== 9-HODE ==

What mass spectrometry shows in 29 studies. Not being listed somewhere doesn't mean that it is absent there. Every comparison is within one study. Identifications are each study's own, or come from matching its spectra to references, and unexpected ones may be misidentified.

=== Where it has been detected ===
blood plasma (Homo sapiens): 9 studies
blood serum (Mus musculus): 3 studies
blood (Homo sapiens): 2 studies
blood serum (Homo sapiens): 2 studies
blood plasma (Mus musculus): 2 studies
corpus luteum (Bos taurus): 1 study
mother bulb (Corydalis yanhusuo): 1 study
son bulb (Corydalis yanhusuo): 1 study
umbilical cord blood plasma (Homo sapiens): 1 study
liver (Homo sapiens): 1 study
urine (Homo sapiens): 1 study
cerebrospinal fluid (Homo sapiens): 1 study
bronchoalveolar lavage fluid (Macaca mulatta): 1 study
blood plasma (Macaca mulatta): 1 study
left lung (Macaca mulatta): 1 study
right lung (Macaca mulatta): 1 study
trachea (Macaca mulatta): 1 study
heart (Mus musculus): 1 study
adipose tissue (Mus musculus): 1 study
liver (Mus musculus): 1 study
bone marrow-derived macrophages (Mus musculus): 1 study
colon (Mus musculus): 1 study
leaf (Oryza sativa): 1 study
blood plasma (Ovis aries): 1 study
adipose tissue (Ovis aries): 1 study
pulmonary artery (Ovis aries): 1 study
blood plasma (Rattus norvegicus): 1 study
gastrocnemius muscle (Rattus norvegicus): 1 study
heart (Rattus norvegicus): 1 study
kidney (Rattus norvegicus): 1 study
lung (Rattus norvegicus): 1 study
brown adipose tissue (Rattus norvegicus): 1 study
white adipose tissue (Rattus norvegicus): 1 study

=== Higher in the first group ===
NAFLD vs healthy control — blood plasma of adult humans — 1.9-fold (n=18)
maturity period vs expansion period — mother bulbs of field-grown Corydalis yanhusuo — 1.9-fold (n=3)
maturity period vs expansion period — son bulbs of field-grown Corydalis yanhusuo — 1.8-fold (n=3)